Trypanosoma brucei Tb927.7.1780 – Adenine phosphoribosyltransferase, putative

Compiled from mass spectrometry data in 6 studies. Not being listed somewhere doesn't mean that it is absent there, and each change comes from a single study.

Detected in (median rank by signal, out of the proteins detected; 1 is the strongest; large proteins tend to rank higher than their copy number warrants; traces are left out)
* bloodstream form [#520 of 3900 (1 study)]
* cultured cells [#520 of 3700 (4 studies, 220 to 780)]

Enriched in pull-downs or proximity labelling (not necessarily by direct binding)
* CARP3-BirA* proximity labelling vs control — streptavidin pull-downs from Trypanosoma brucei bloodstream forms — 3.1x (n=3)
* ALPH1-TurboID (endogenous) vs parental cells without TurboID — streptavidin pull-downs from procyclic Trypanosoma brucei cells — quantified only in ALPH1 endogenous (n=2)